## Methanococcus maripaludis MMP0306 (Oxidoreductase family member subunit alpha)

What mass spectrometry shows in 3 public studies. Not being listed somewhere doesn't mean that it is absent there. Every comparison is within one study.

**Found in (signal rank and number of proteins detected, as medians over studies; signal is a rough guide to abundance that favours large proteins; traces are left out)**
- cultured cells; no. 270 of 730 (3 studies, 220 to 640)

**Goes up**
- syntrophic coculture of Methanococcus maripaludis and Desulfovibrio vulgaris; HR2 coculture sample 300 vs ancestral coculture: 2.2-fold (n=5)
- syntrophic coculture of Methanococcus maripaludis and Desulfovibrio vulgaris; HR2 coculture sample 1000 vs ancestral coculture: 4.5-fold (n=5)